## Danio rerio cyb5r3, NADH-cytochrome b5 reductase [Q6NYE6]

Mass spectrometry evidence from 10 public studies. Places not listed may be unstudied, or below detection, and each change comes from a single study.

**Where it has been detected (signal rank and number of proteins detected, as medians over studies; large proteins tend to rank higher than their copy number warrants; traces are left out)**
• PAC2 cells	no. 500 of 6400 (1 study)
• ventricle	no. 500 of 5000 (1 study)
• atrium	no. 570 of 5300 (1 study)
• medulla oblongata	no. 250 of 580 (1 study)
• telencephalon	no. 430 of 700 (1 study)
• tectum and habenula	no. 500 of 720 (1 study)
• larval trunk	no. 1600 of 5700 (1 study)
• heart	no. 740 of 1200 (1 study)
• larva	no. 860 of 1300 (1 study)
• liver	no. 1800 of 5200 (1 study)
• endothelial cells	no. 1300 of 2000 (1 study)
• sperm	no. 3100 of 4700 (1 study)

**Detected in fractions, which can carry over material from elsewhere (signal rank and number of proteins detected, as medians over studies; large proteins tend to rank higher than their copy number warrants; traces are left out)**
• skeletal muscle, mitochondria	no. 240 of 1100 (1 study)

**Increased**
• zebrafish PAC2 embryonic cell line cultured cells | day 28 (late stationary phase) vs day 4 (early exponential phase) | 1.8x (n=3)